== TPM2 (Tropomyosin beta chain) in Bos taurus ==

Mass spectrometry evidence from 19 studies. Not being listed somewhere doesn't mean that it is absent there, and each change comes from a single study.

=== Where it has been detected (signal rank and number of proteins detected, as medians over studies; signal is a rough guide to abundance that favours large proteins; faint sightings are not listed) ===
* skeletal muscle  no. 14 of 580 (2 studies, 5 to 22)
* corpus luteum  no. 32 of 1700 (1 study)
* foodcrust  no. 17 of 230 (1 study)
* longissimus thoracis muscle  no. 28 of 600 (1 study)
* testis  no. 240 of 4400 (1 study)
* anterior pituitary  no. 230 of 3800 (1 study)
* liver  no. 110 of 720 (1 study)
* granulosa cells  no. 320 of 4100 (1 study)
* myoblasts  no. 360 of 4800 (1 study)
* cerebral cortex  no. 310 of 1200 (1 study)
* arcuate nucleus  no. 750 of 4300 (1 study)
* cumulus cells  no. 750 of 2100 (1 study)
* blastocyst  no. 900 of 2000 (1 study)
* endometrial epithelial cells  no. 870 of 1700 (1 study)
* submandibular gland  no. 1500 of 3100 (1 study)
* kidney  no. 2100 of 5200 (1 study)

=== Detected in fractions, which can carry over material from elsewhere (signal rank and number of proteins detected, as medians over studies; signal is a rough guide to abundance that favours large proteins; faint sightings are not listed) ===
* ovarian medulla, decellularized extracellular matrix  no. 170 of 2200 (1 study)
* heart, mitochondria  no. 210 of 3500 (1 study)
* oviduct, decellularized extracellular matrix  no. 220 of 2500 (1 study)
* ovarian cortex, decellularized extracellular matrix  no. 340 of 1900 (1 study)
* endometrium, decellularized extracellular matrix  no. 490 of 1900 (1 study)

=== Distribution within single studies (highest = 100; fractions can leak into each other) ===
* ovarian medulla decellularized extracellular matrix 100, oviduct decellularized extracellular matrix 54, ovarian cortex decellularized extracellular matrix 41, endometrium decellularized extracellular matrix 21

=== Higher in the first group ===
* conventional differentiation medium vs undifferentiated myoblasts in myoblast medium — primary bovine myoblast lines derived from skeletal muscle and expanded in culture — 8.9× (n=2)

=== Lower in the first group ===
* pregnancy month >7 vs month 1-2 — corpus luteum of German Fleckvieh dairy cows — 3× (n=8)

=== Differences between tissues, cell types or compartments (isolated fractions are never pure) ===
* endometrium vs oviduct — Bos taurus decellularized extracellular matrix — 2.5× lower (n=10)
* ovarian cortex vs ovarian medulla — Bos taurus decellularized extracellular matrix — 2.4× lower (n=10)